== Uncharacterized protein (A0A3Q2U164), Gallus gallus ==

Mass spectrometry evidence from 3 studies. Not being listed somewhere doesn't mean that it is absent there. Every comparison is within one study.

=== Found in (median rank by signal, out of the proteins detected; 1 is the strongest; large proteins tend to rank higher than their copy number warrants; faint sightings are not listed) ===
- midbrain: #1400 of 5800 (1 study)
- chondrogenic micromass culture: #3900 of 5900 (1 study)

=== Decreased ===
- chondrogenic micromass cultures from chicken embryonic limb bud chondroprogenitor cells | day 15 vs day 1 of chondrogenic culture | quantified only in Day 1 (n=3)
- chondrogenic micromass cultures from chicken embryonic limb bud chondroprogenitor cells | day 6 vs day 1 of chondrogenic culture | quantified only in Day 1 (n=3)

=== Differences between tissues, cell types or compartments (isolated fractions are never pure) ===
- Gallus gallus embryo cells | migrasomes (trypsin) vs cell body | 1.9× higher (n=2)